Title: Coenzyme Q and dolichols in pooled human reference plasma (NIST SRM 1950)

NIST SRM 1950 is plasma pooled from 100 adults aged 40 to 50, men and women, made as a shared reference material. Coenzyme Q and dolichols were measured by liquid chromatography–mass spectrometry. Both are isoprenoid lipids: coenzyme Q carries electrons in mitochondria and acts as an antioxidant in lipoproteins, and dolichols anchor sugar chains during protein glycosylation.

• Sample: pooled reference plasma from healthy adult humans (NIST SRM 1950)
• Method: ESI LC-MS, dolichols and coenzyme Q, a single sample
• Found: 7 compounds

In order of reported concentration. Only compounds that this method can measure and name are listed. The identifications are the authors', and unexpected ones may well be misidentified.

• Coenzyme Q10
• Coenzyme Q9
• Dolichol-19
• Dolichol-18
• Dolichol-20
• Dolichol-17
• Dolichol-16

Coenzyme Q10, the main form in humans, far exceeds coenzyme Q9. Among the dolichols, those with 18 and 19 isoprene units are the most abundant.